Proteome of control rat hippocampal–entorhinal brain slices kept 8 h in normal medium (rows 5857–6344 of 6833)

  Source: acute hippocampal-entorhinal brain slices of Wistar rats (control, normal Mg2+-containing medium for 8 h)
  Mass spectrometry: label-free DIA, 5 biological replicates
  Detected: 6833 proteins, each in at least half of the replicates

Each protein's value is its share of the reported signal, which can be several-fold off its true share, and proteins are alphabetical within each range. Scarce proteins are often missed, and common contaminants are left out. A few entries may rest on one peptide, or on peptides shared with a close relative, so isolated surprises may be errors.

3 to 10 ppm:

| gene | protein |
| --- | --- |
| A0A0G2JXC5 | Myocardin-related transcription factor A |
| A0A0G2JXM2 | Cyclin-T1 |
| A0A0G2K4U7 | Microtubule-associated scaffold protein 2 |
| A0A0G2K764 | Thioredoxin-disulfide reductase |
| A0A8I5ZM67 | BLOC-1-related complex subunit 7 |
| A0A8I5ZP60 | SNW domain-containing protein 1 |
| A0A8I6A0W7 | RNA polymerase II, I and III subunit H |
| A0A8I6A111 | Esterase OVCA2 |
| A0A8I6AH33 | Mitochondrial ribosomal protein S11 |
| A0A8I6AHX5 | Apoptosis and caspase activation inhibitor |
| A0A8I6AJD1 | CCR4-NOT transcription complex, subunit 2 |
| A0A8I6AM23 | Tyrosine-protein kinase |
| A0A8I6APP3 | Pleckstrin homology domain-containing O2 |
| A0A8I6AUI2 | Ferritin |
| A0A8I6B2M4 | Myotubularin-related protein 10 |
| A0A8I6GL39 | Secretory carrier-associated membrane protein |
| Aadat | Kynurenine/alpha-aminoadipate aminotransferase, mitochondrial |
| Aars2 | Alanine--tRNA ligase, mitochondrial |
| Aasdhppt | L-aminoadipate-semialdehyde dehydrogenase-phosphopantetheinyl transferase |
| Abca1 | ATP-binding cassette subfamily A member 1 |
| Abca5 | Cholesterol transporter ABCA5 |
| Abcc8 | ATP-binding cassette sub-family C member 8 |
| Adarb1 | Double-stranded RNA-specific editase 1 |
| Adora1 | Adenosine receptor A1 |
| Adra2a | Alpha-2A adrenergic receptor |
| Afg1l | AFG1-like ATPase |
| Agt | Angiotensinogen |
| Ahsa2 | Activator of HSP90 ATPase homolog 2 |
| Aif1l | Allograft inflammatory factor 1-like |
| Akap8l | A kinase (PRKA) anchor protein 8-like |
| Alg1 | ALG1, chitobiosyldiphosphodolichol beta-mannosyltransferase |
| Alpk3 | Alpha-kinase 3 |
| Anapc5 | Anaphase-promoting complex subunit 5 |
| Ankrd40 | Ankrd40 protein |
| Ankrd49 | Ankrd49 protein |
| Arfrp1 | ADP-ribosylation factor-related protein 1 |
| Arhgap12 | Rho GTPase-activating protein 12 |
| Arhgef1 | Rho guanine nucleotide exchange factor 1 |
| Arhgef10l | Rho guanine nucleotide exchange factor 10-like |
| Arhgef28 | Rho guanine nucleotide exchange factor 28 |
| Armh3 | Armadillo-like helical domain-containing 3 |
| Ascc2 | Activating signal cointegrator 1 complex subunit 2 |
| Atg4c | Cysteine protease |
| Atp9b | Probable phospholipid-transporting ATPase IIB |
| B1WC70 | Protein phosphatase 1, regulatory (Inhibitor) subunit 8 |
| B1WC88 | UPF0729 protein C18orf32 homolog |
| B2RYT4 | Mitochondrial ribosomal protein S14 |
| B2RZ61 | Carbonic anhydrase |
| B3glct | Beta 3-glucosyltransferase |
| B4galnt1 | Beta-1,4 N-acetylgalactosaminyltransferase 1 |
| B5DEG7 | Chromosome alignment maintaining phosphoprotein 1 |
| B5DEY5 | THO complex 3 |
| B5DF86 | Conserved oligomeric Golgi complex subunit 8 |
| B5DFJ7 | Tmem9 protein |
| Bnip3 | BCL2-interacting protein 3 |
| Cabp1 | Calcium-binding protein 1 |
| Cacna1c | Voltage-dependent L-type calcium channel subunit alpha-1C |
| Cacng4 | Voltage-dependent calcium channel gamma-4 subunit |
| Calhm2 | Calcium homeostasis modulator protein 2 |
| Carns1 | Carnosine synthase 1 |
| Cartpt | Cocaine- and amphetamine-regulated transcript protein |
| Caskin2 | Cask-interacting protein 2 |
| Casp9 | Caspase 9, isoform CRA_a |
| Ccdc115 | Coiled-coil domain-containing 115 |
| Ccdc149 | Coiled-coil domain-containing 149 |
| Ccp110 | Centriolar coiled-coil protein 110 |
| Cdc42se1 | CDC42 small effector protein 1 |
| Cdh18 | Cadherin 18 |
| Cdh8 | Cadherin-8 |
| Cdkn2aip | CDKN2A-interacting protein |
| Cep97 | Centrosomal protein 97 |
| Ciao3 | Cytosolic iron-sulfur assembly component 3 |
| Clptm1l | CLPTM1-like |
| Cmtr1 | Cap-specific mRNA (nucleoside-2'-O-)-methyltransferase 1 |
| Cnnm3 | Cyclin and CBS domain divalent metal cation transport mediator 3 |
| Cnot11 | CCR4-NOT transcription complex subunit 11 |
| Cnpy4 | Canopy 4 homolog (Zebrafish) |
| Cog4 | Conserved oligomeric Golgi complex subunit 4 |
| Cox18 | Cytochrome c oxidase assembly factor COX18 |
| Cpsf2 | Cleavage and polyadenylation specificity factor subunit 2 |
| Crabp1 | Cellular retinoic acid-binding protein 1 |
| Cracd | Capping protein-inhibiting regulator of actin dynamics |
| Creg1 | Cellular repressor of E1A-stimulated genes (Predicted), isoform CRA_b |
| Crhbp | Corticotropin-releasing factor-binding protein |
| Ctbs | Di-N-acetylchitobiase |
| Ctsf | Cathepsin F |
| Ctsh | Pro-cathepsin H |
| Ctu1 | Cytoplasmic tRNA 2-thiolation protein 1 |
| Cyb561 | Transmembrane ascorbate-dependent reductase CYB561 |
| D3Z9P1 | 3-ketodihydrosphingosine reductase |
| D3ZEH6 | Nudix hydrolase 8 |
| D3ZPW6 | Uncharacterized protein |
| Dab1 | Disabled homolog 1 |
| Dact3 | Dishevelled-binding antagonist of beta-catenin 3 |
| Dap | Death-associated protein 1 |
| Dapk3 | Death-associated protein kinase 3 |
| Ddo | D-aspartate oxidase |
| Ddr1 | Epithelial discoidin domain-containing receptor 1 |
| Dennd4a | DENN domain-containing 4A |
| Des | Desmin |
| Dhx29 | ATP-dependent RNA helicase DHX29 |
| Dhx57 | DExH-box helicase 57 |
| Dmac2 | Distal membrane-arm assembly complex protein 2 |
| Dpy19l3 | Dpy-19-like C-mannosyltransferase 3 |
| Dstyk | Dual serine/threonine and tyrosine protein kinase |
| Dut | Deoxyuridine 5'-triphosphate nucleotidohydrolase |
| Dym | Dymeclin |
| Dzank1 | Double zinc ribbon and ankyrin repeat-containing protein 1 |
| E9PT20 | Tyrosine-protein kinase |
| Ears2 | Probable glutamate--tRNA ligase, mitochondrial |
| Eepd1 | Endonuclease/exonuclease/phosphatase family domain-containing protein 1 |
| Efnb1 | Ephrin-B1 |
| Efnb3 | Ephrin B3 |
| Egfr | Receptor protein-tyrosine kinase |
| Elovl4 | Elongation of very long chain fatty acids protein 4 |
| Emg1 | EMG1 N1-specific pseudouridine methyltransferase |
| Enpp4 | Bis(5'-adenosyl)-triphosphatase |
| Epm2a | Laforin |
| Exosc10 | Exosome complex component 10 |
| Exosc8 | Ribosomal RNA-processing protein 43 |
| Exosc9 | Exosome complex component RRP45 |
| F1M629 | Gem (nuclear organelle)-associated protein 7-like 1 |
| F7FMG3 | Transmembrane serine protease 13 |
| Fa2h | Fatty acid 2-hydroxylase |
| Fads1 | Acyl-CoA (8-3)-desaturase |
| Fads2 | Acyl-CoA 6-desaturase |
| Faim | Fas apoptotic inhibitory molecule 1 |
| Fam110b | Protein FAM110B |
| Fam89b | Leucine repeat adapter protein 25 |
| Fam98c | Family with sequence similarity 98, member C |
| Faxc | Failed axon connections homolog |
| Fbln5 | Fibulin-5 |
| Fbxo10 | F-box only protein 10 (Predicted), isoform CRA_a |
| Fbxo30 | F-box only protein 30 |
| Fbxo44 | F-box protein 44 |
| Fer | Tyrosine-protein kinase Fer |
| Fez1 | Fasciculation and elongation protein zeta-1 |
| Fgf1 | Fibroblast growth factor 1 |
| Fggy | FGGY carbohydrate kinase domain-containing |
| Fmo1 | Flavin-containing monooxygenase 1 |
| Focad | Focadhesin |
| Fpgt | Putative GDP-L-fucose pyrophosphorylase |
| Fto | Alpha-ketoglutarate-dependent dioxygenase FTO |
| G3V642 | ATP-binding cassette subfamily G member 1 |
| Gab2 | GRB2-associated-binding protein 2 |
| Gadd45gip1 | Large ribosomal subunit protein mL64 |
| Gatb | Glutamyl-tRNA(Gln) amidotransferase subunit B, mitochondrial |
| Gcc2 | GRIP and coiled-coil domain-containing protein 2 |
| Gemin2 | Gem-associated protein 2 |
| Git2 | ARF GTPase-activating protein GIT2 |
| Gjc2 | Gap junction gamma-2 protein |
| Glrb | Glycine receptor subunit beta |
| Gls2 | Glutaminase liver isoform, mitochondrial |
| Gna12 | Guanine nucleotide-binding protein subunit alpha-12 |
| Golga1 | Golgi autoantigen, golgin subfamily a, 1 (Predicted) |
| Gpr89b | G protein-coupled receptor 89B |
| Grb10 | Growth factor receptor-bound protein 10 |
| Grb14 | Growth factor receptor-bound protein 14 |
| Gsg1l | Germ cell-specific gene 1-like protein |
| H1f10 | H1.10 linker histone |
| Hacl1 | 2-hydroxyacyl-CoA lyase 1 |
| Hap1 | Huntingtin-associated protein 1 |
| Heca | Hdc homolog, cell cycle regulator |
| Hmbs | Porphobilinogen deaminase |
| Hnmt | Histamine N-methyltransferase |
| Hook1 | Hook microtubule-tethering protein 1 |
| Hsd17b7 | 3-keto-steroid reductase/17-beta-hydroxysteroid dehydrogenase 7 |
| Ift46 | Intraflagellar transport protein 46 homolog |
| Igfbp7 | Insulin-like growth factor-binding protein 7 |
| Ilkap | Integrin-linked kinase-associated serine/threonine phosphatase 2C |
| Impa2 | Inositol monophosphatase 2 |
| Inpp4b | Type II inositol 3,4-bisphosphate 4-phosphatase |
| Inpp5b | Phosphoinositide 5-phosphatase |
| Insr | Insulin receptor |
| Ints11 | Integrator complex subunit 11 |
| Ints14 | Integrator complex subunit 14 |
| Irgm | Immunity-related GTPase family M protein |
| Itga1 | Integrin alpha-1 |
| Itga3 | Integrin alpha 3 variant B |
| Itpk1 | Inositol-tetrakisphosphate 1-kinase |
| Jmy | Junction mediating and regulatory protein, p53 cofactor |
| Kcnb2 | Potassium voltage-gated channel subfamily B member 2 |
| Kcnj9 | G protein-activated inward rectifier potassium channel 3 |
| Kcnt2 | Potassium channel subfamily T member 2 |
| Khk | Ketohexokinase |
| Klhl9 | Kelch-like 9 (Drosophila) |
| Larp4 | La ribonucleoprotein 4 |
| Larp6 | La ribonucleoprotein 6, translational regulator |
| Larp7 | La-related protein 7 |
| Layn | Layilin |
| Ldlr | Low-density lipoprotein receptor |
| Lig4 | DNA ligase |
| Lmbr1 | Limb development membrane protein 1 |
| Lonrf2 | LON peptidase N-terminal domain and ring finger 2 |
| Lpp | Lipoma-preferred partner homolog |
| Lrrc20 | Leucine-rich repeat-containing 20 |
| Lrrc49 | Leucine-rich repeat-containing 49 |
| Luc7l3 | LUC7-like 3 pre-mRNA-splicing factor |
| M0R5F1 | Asporin |
| M0RA86 | Coiled-coil domain containing 9 |
| Magee1 | Melanoma-associated antigen E1 |
| Manbal | Mannosidase beta-like |
| Map3k4 | Mitogen-activated protein kinase kinase kinase 4 |
| Map3k7 | Mitogen-activated protein kinase kinase kinase 7 |
| Map4k2 | Mitogen-activated protein kinase kinase kinase kinase 2 |
| Mapkap1 | Target of rapamycin complex 2 subunit MAPKAP1 |
| Mboat2 | Membrane-bound glycerophospholipid O-acyltransferase 2 |
| Mcoln1 | Mucolipin TRP cation channel 1 |
| Mdk | Midkine |
| Mef2d | Myocyte-specific enhancer factor 2D |
| Mfsd1 | Major facilitator superfamily domain-containing 1 |
| Mfsd10 | Major facilitator superfamily domain-containing 10 |
| Mgarp | Mitochondria-localized glutamic acid-rich protein |
| Mib1 | RING-type E3 ubiquitin transferase |
| Mmp17 | Matrix metallopeptidase 17 |
| Mmrn2 | Multimerin 2 |
| Morf4l1 | Mortality factor 4-like protein 1 |
| Mre11 | Double-strand break repair protein MRE11 |
| Mrpl30 | Large ribosomal subunit protein uL30m |
| Mrpl33 | 39S ribosomal protein L33, mitochondrial |
| Mrpl35 | 39S ribosomal protein L35, mitochondrial |
| Mrps10 | Small ribosomal subunit protein uS10m |
| Mrps35 | Mitochondrial ribosomal protein S35 |
| Mt-atp6 | ATP synthase F(0) complex subunit a |
| Mta1 | Metastasis-associated protein MTA1 |
| Mtrf1l | Peptide chain release factor 1-like, mitochondrial |
| Mul1 | RING-type E3 ubiquitin transferase |
| Mvb12a | Multivesicular body subunit 12A |
| Myof | Myoferlin |
| Naa80 | Hyaluronoglucosaminidase 3, isoform CRA_d |
| Nacc1 | Nucleus accumbens-associated protein 1 |
| Naf1 | H/ACA ribonucleoprotein complex non-core subunit NAF1 |
| Nasp | Nuclear autoantigenic sperm protein |
| Nav3 | Neuron navigator 3 |
| Ncbp2as2 | NCBP2 antisense 2 (head to head) |
| Nectin2 | Nectin cell adhesion molecule 2 |
| Nfix | Nuclear factor 1 |
| Nfyb | Nuclear transcription factor Y subunit beta |
| Ninj2 | Ninjurin-2 |
| Nop16 | Nucleolar protein 16 |
| Nprl2 | NPR2-like, GATOR1 complex subunit |
| Nr2e3 | Nuclear receptor subfamily 2, group E, member 3 |
| Nsun2 | tRNA (cytosine(34)-C(5))-methyltransferase |
| Nt5dc2 | 5'-nucleotidase domain-containing protein 2 |
| Nt5m | 5',3'-nucleotidase, mitochondrial |
| Nup153 | Nuclear pore complex protein Nup153 |
| Nup214 | Nucleoporin 214 |
| Nyap1 | Neuronal tyrosine-phosphorylated phosphoinositide-3-kinase adaptor 1 |
| Odr4 | Protein odr-4 homolog |
| Ogfod1 | Prolyl 3-hydroxylase OGFOD1 |
| Oprm1 | Mu-type opioid receptor |
| Orai2 | Calcium release-activated calcium modulator 2 protein |
| Osbpl7 | Oxysterol-binding protein |
| Oxnad1 | Oxidoreductase NAD-binding domain containing 1 (Predicted), isoform CRA_b |
| P80349 | Fuctinin-3 |
| Paf1 | RNA polymerase II-associated factor 1 homolog |
| Pafah2 | Platelet-activating factor acetylhydrolase 2, cytoplasmic |
| Pak6 | Non-specific serine/threonine protein kinase |
| Pank2 | Pantothenate kinase 2 |
| Panx2 | Pannexin-2 |
| Patj | InaD-like protein |
| Pcdh17 | Protocadherin 17 |
| Pcm1 | Pericentriolar material 1 |
| Pcyt1a | Choline-phosphate cytidylyltransferase A |
| Pde1c | Dual specificity calcium/calmodulin-dependent 3',5'-cyclic nucleotide phosphodiesterase 1C |
| Pde8b | Phosphodiesterase |
| Pds5a | Sister chromatid cohesion protein PDS5 homolog A |
| Pdxkl1 | Pyridoxal kinase |
| Peak1 | Pseudopodium-enriched atypical kinase 1 |
| Pecam1 | Platelet endothelial cell adhesion molecule |
| Pex16 | Peroxisomal membrane protein PEX16 |
| Pex6 | Peroxisomal ATPase PEX6 |
| Pggt1b | Geranylgeranyl transferase type-1 subunit beta |
| Phka2 | Phosphorylase b kinase regulatory subunit |
| Phyh | Phytanoyl-CoA dioxygenase, peroxisomal |
| Pi4kb | Phosphatidylinositol 4-kinase beta |
| Pianp | PILR alpha-associated neural protein |
| Pik3ca | Phosphatidylinositol 4,5-bisphosphate 3-kinase catalytic subunit alpha isoform |
| Pja1 | Praja ring finger ubiquitin ligase 1 |
| Plat | Tissue-type plasminogen activator |
| Plekhg1 | Pleckstrin homology and RhoGEF domain-containing G1 |
| Plxnb3 | Plexin-B3 |
| Pmvk | Phosphomevalonate kinase |
| Poglut3 | Protein O-glucosyltransferase 3 |
| Poldip3 | DNA polymerase delta-interacting protein 3 |
| Pot1b | Protection of telomeres protein 1 |
| Ppig | Peptidyl-prolyl cis-trans isomerase G |
| Ppil4 | Peptidyl-prolyl cis-trans isomerase |
| Ppm1k | Protein phosphatase Mn(2+)-dependent 1K |
| Ppp1r16b | Protein phosphatase 1, regulatory subunit 16B |
| Prelid3a | PRELI domain-containing 3A |
| Prkab1 | 5'-AMP-activated protein kinase subunit beta-1 |
| Prrc2b | Proline-rich coiled-coil 2B |
| Psmb8 | Proteasome subunit beta type-8 |
| Psmd10 | Proteasome (Prosome, macropain) 26S subunit, non-ATPase, 10, isoform CRA_b |
| Psmg3 | Proteasome assembly chaperone 3 |
| Ptcd2 | Pentatricopeptide repeat-containing protein 2, mitochondrial |
| Pter | N-acetyltaurine hydrolase |
| Ptpn12 | Tyrosine-protein phosphatase non-receptor type 12 |
| Ptpn3 | Tyrosine-protein phosphatase non-receptor type |
| Q4V794 | Similar to DNA segment, Chr 8, ERATO Doi 531, expressed, isoform CRA_c |
| Q5FVM2 | Glucose-6-phosphatase catalytic subunit 1 |
| Q6LDP3 | Glutathione transferase |
| Q7TPA2 | DNA-directed RNA polymerases I, II, and III subunit RPABC5 |
| Qprt | Nicotinate-nucleotide pyrophosphorylase [carboxylating] |
| Rab29 | Ras-related protein Rab-7L1 |
| Raf1 | RAF proto-oncogene serine/threonine-protein kinase |
| Ramac | RNA guanine-7 methyltransferase-activating subunit |
| Rapgefl1 | Rap guanine nucleotide exchange factor-like 1 |
| Rbm15 | RCG28930, isoform CRA_b |
| Rbm26 | RNA-binding motif protein 26 |
| Rbm45 | RNA-binding protein 45 |
| Rbm5 | RNA-binding protein 5 |
| Rela | RELA proto-oncogene, NF-kB subunit |
| Rgma | Repulsive guidance molecule BMP co-receptor a |
| Rgp1 | RGP1 homolog, RAB6A GEF complex partner 1 |
| Rig1 | RNA helicase |
| Rit2 | GTP-binding protein Rit2 |
| Rnf112 | RING finger protein 112 |
| Rnf130 | E3 ubiquitin-protein ligase RNF130 |
| Rnf150 | Ring finger protein 150 |
| Rnf2 | E3 ubiquitin-protein ligase RING2 |
| Rpa2 | Replication protein A 32 kDa subunit |
| Rpl26-ps1 | Ribosomal protein L26, pseudogene 1 |
| Rpl37 | Large ribosomal subunit protein eL37 |
| Rps6ka3 | Ribosomal protein S6 kinase |
| Rps6ka5 | Ribosomal protein S6 kinase |
| Rps6kb1 | Ribosomal protein S6 kinase beta-1 |
| RragB | Ras-related GTP-binding protein B |
| Rspry1 | Ring finger and SPRY domain containing 1 |
| rt1-E | MHC class I RT1.E |
| Rufy1 | RUN and FYVE domain-containing 1 |
| S100a10 | Protein S100-A10 |
| S100a8 | Protein S100-A8 |
| Safb2 | Scaffold attachment factor B2 |
| Samd4b | Sterile alpha motif domain-containing 4B |
| Sart1 | U4/U6.U5 tri-snRNP-associated protein 1 |
| Sash1 | SAM and SH3 domain-containing 1 |
| Sbno1 | Protein strawberry notch homolog 1 |
| Sbspon | Similar to RPE-spondin (Predicted) |
| Scap | Sterol regulatory element-binding protein cleavage-activating protein |
| Sdhaf2 | Succinate dehydrogenase assembly factor 2, mitochondrial |
| Sec14l1 | SEC14-like lipid-binding 1 |
| Senp3 | SUMO-specific peptidase 3 |
| Serpinb1a | Leukocyte elastase inhibitor A |
| Sharpin | Sharpin |
| Shd | Src homology 2 domain-containing-transforming protein D |
| Shf | Src homology 2 domain-containing F |
| Shmt1 | Serine hydroxymethyltransferase |
| Sidt2 | SID1 transmembrane family member 2 |
| Sike1 | Suppressor of IKBKE 1 |
| Sin3a | SIN3 transcription regulator family member A |
| Slc25a15 | Mitochondrial ornithine transporter 1 |
| Slc29a1 | Equilibrative nucleoside transporter 1 |
| Slc43a2 | Large neutral amino acids transporter small subunit 4 |
| Slc49a4 | Solute carrier family 49 member 4 |
| Slc6a3 | Sodium-dependent dopamine transporter |
| Slc6a6 | Sodium- and chloride-dependent taurine transporter |
| Slc7a3 | Cationic amino acid transporter 3 |
| Slco1a4 | Solute carrier organic anion transporter family member 1A4 |
| Slit1 | Slit homolog 1 protein |
| Sltm | RCG56631, isoform CRA_d |
| Smad3 | Mothers against decapentaplegic homolog 3 |
| Smarca2 | SWI/SNF-related, matrix-associated, actin-dependent regulator of chromatin, subfamily a, member 2 |
| Smg5 | SMG5 nonsense mediated mRNA decay factor |
| Smg8 | Nonsense-mediated mRNA decay factor SMG8 |
| Sorcs3 | Sortilin-related VPS10 domain-containing receptor 3 |
| Srsf12 | Serine and arginine-rich-splicing factor 12 |
| Ss18l1 | Calcium-responsive transcription coactivator |
| St8sia3 | ST8 alpha-N-acetyl-neuraminide alpha-2,8-sialyltransferase 3 |
| Stat5b | Signal transducer and activator of transcription 5B |
| Stau2 | Double-stranded RNA-binding protein Staufen homolog 2 |
| Stk4 | Non-specific serine/threonine protein kinase |
| Stx3 | Syntaxin-3 |
| Sumo3 | Small ubiquitin-related modifier 3 |
| Sybu | Syntabulin |
| Tab3 | TGF-beta activated kinase 1/MAP3K7 binding protein 3 |
| Tacc2 | Transforming, acidic coiled-coil-containing protein 2 |
| Tafa2 | TAFA chemokine-like family member 2 |
| Taok3 | Serine/threonine-protein kinase TAO3 |
| Tatdn3 | TatD DNase domain-containing 3 |
| Tax1bp1 | Tax1-binding protein 1 homolog |
| Tbc1d9 | TBC1 domain family member 9 |
| Tbpl1 | TATA box-binding protein-like 1 |
| Tcf20 | Transcription factor 20 |
| Tcf25 | Ribosome quality control complex subunit TCF25 |
| Tdrd3 | Tudor domain-containing protein 3 |
| Tex10 | Testis expressed gene 10 (Predicted) |
| Tgfb1i1 | Transforming growth factor beta-1-induced transcript 1 protein |
| Timm17a | Mitochondrial import inner membrane translocase subunit Tim17-A |
| Tle5 | TLE family member 5 |
| Tlnrd1 | Mesoderm development candidate 1 |
| Tmeff1 | Tomoregulin-1 |
| Tmem100 | Transmembrane protein 100 |
| Tmem130 | Transmembrane protein 130 |
| Tmem177 | Transmembrane protein 177 |
| Tmem231 | Transmembrane protein 231 |
| Tmem41b | Transmembrane protein 41B |
| Tmem68 | Transmembrane protein 68 |
| Tmem97 | Sigma intracellular receptor 2 |
| Tonsl | Tonsoku-like protein |
| Tor1a | Torsin-1A |
| Tpcn1 | Two pore calcium channel protein 1 |
| Tpk1 | Thiamine pyrophosphokinase |
| Tpmt | Thiopurine S-methyltransferase |
| Trabd | Similar to RIKEN cDNA 5730502D15 gene (Predicted) |
| Tsen15 | Similar to RIKEN cDNA 5730449L18 (Predicted), isoform CRA_a |
| Tssc4 | U5 small nuclear ribonucleoprotein TSSC4 |
| Ttgn1 | Trans-Golgi network integral membrane protein TGN38 |
| Txlna | Taxilin alpha |
| Txnl4a | N-terminal amino-acid N(alpha)-acetyltransferase NatA |
| Ubap2 | Ubiquitin-associated protein 2 |
| Ubqln4 | Ubiquilin 4 |
| Ubr2 | E3 ubiquitin-protein ligase |
| Ubxn7 | UBX domain-containing protein 7 |
| Ulk2 | Non-specific serine/threonine protein kinase |
| Unc119 | Protein unc-119 homolog A |
| Urm1 | Ubiquitin-related modifier 1 |
| Usp13 | Ubiquitin carboxyl-terminal hydrolase |
| Vps37b | VPS37B subunit of ESCRT-I |
| Vps9d1 | RGD1565149 protein |
| Wdr17 | WD repeat domain 17 |
| Wdr6 | tRNA (34-2'-O)-methyltransferase regulator WDR6 |
| Wipi1 | WD repeat domain, phosphoinositide interacting 1 |
| Wnk3 | Non-specific serine/threonine protein kinase |
| Wwc1 | WW and C2 domain-containing 1 |
| Wwox | WW domain-containing oxidoreductase |
| Xkr7 | XK-related protein 7 |
| Xpo6 | Exportin 6 |
| Xrn1 | 5'-3' exoribonuclease 1 |
| Ybx3 | Y-box-binding protein 3 |
| Yipf3 | Protein YIPF3 |
| Ythdc1 | YTH domain-containing protein 1 |
| Ythdf2 | ZH3 protein |
| Zc3h15 | Zinc finger CCCH domain-containing protein 15 |
| Zdhhc14 | Palmitoyltransferase |
| Zfp534l1 | Similar to casein kinase 1, gamma 3 isoform 2 |
| Zfyve9 | Zinc finger FYVE domain-containing protein |
| Zmynd8 | Zinc finger, MYND-type-containing 8 |
| Zpr1 | ZPR1 zinc finger |

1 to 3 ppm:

| gene | description |
| --- | --- |
| AABR07049918.1 | 60S ribosomal protein L7a |
| Acad11 | Acyl-CoA dehydrogenase family member 11 |
| Acy3 | N-acyl-aromatic-L-amino acid amidohydrolase (carboxylate-forming) |
| Arhgef10 | Rho guanine nucleotide exchange factor 10 |
| C1qb | Complement C1q subcomponent subunit B |
| Ca5b | Carbonic anhydrase 5B, mitochondrial |
| Celf3 | CUGBP, Elav-like family member 3 |
| Cfap20 | Cilia- and flagella-associated protein 20 |
| Chat | Choline O-acetyltransferase |
| Cnnm4 | Metal transporter CNNM4 |
| Creld2 | Protein disulfide isomerase Creld2 |
| Ctcf | Transcriptional repressor CTCF |
| Dis3 | DIS3 homolog, exosome endoribonuclease and 3'-5' exoribonuclease |
| Dnaaf10 | RCG23253, isoform CRA_a |
| Dph6 | Diphthine--ammonia ligase |
| Epb41l5 | Band 4.1-like protein 5 |
| Epha6 | Ephrin type-A receptor 6 |
| F1LV21 | Ubiquitin-associated and SH3 domain-containing, B |
| Ferry3 | FERRY endosomal RAB5 effector complex subunit 3 |
| Gtf2f1 | General transcription factor IIF subunit 1 |
| Gtpbp3 | 5-taurinomethyluridine-[tRNA] synthase subunit GTPB3, mitochondrial |
| Irak1 | Interleukin-1 receptor-associated kinase 1 |
| Kcnh7 | Voltage-gated inwardly rectifying potassium channel KCNH7 |
| Lgals3 | Galectin-3 |
| Lmf1 | Lipase maturation factor |
| Lonp2 | Lon protease homolog 2, peroxisomal |
| Mapk14 | Mitogen-activated protein kinase 14 |
| Mcf2l | Guanine nucleotide exchange factor DBS |
| Mia2 | MIA SH3 domain ER export factor 2 |
| Mrps12 | Mitochondrial ribosomal protein S12 |
| Nat1 | Arylamine N-acetyltransferase 1 |
| Nhsl2 | NHS-like 2 |
| Npepl1 | Aminopeptidase-like 1 |
| Nup43 | LOC683983 protein |
| Phlda3 | Pleckstrin homology-like domain family A member 3 |
| Ppp1r10 | Serine/threonine-protein phosphatase 1 regulatory subunit 10 |
| Rictor | RPTOR-independent companion of MTOR, complex 2 |
| Rnasek | Similar to RIKEN cDNA 1110020A23 |
| Rpf2 | Ribosome production factor 2 homolog |
| Scd1/Scd2 | Acyl-CoA desaturase 1 |
| Sh3bp4 | SH3 domain-binding protein 4 |
| Slc26a6 | RCG25530, isoform CRA_c |
| Tcaf1 | Similar to mKIAA0738 protein (Predicted), isoform CRA_a |
| Tmem87a | Transmembrane protein 87A |
| Tox3/Tox4 | TOX high mobility group box family member 3 |
| Ubl7 | Ubiquitin-like 7 |
| Unc80 | Unc-80 homolog, NALCN channel complex subunit |
| Zbtb18 | Zinc finger and BTB domain-containing protein 18 |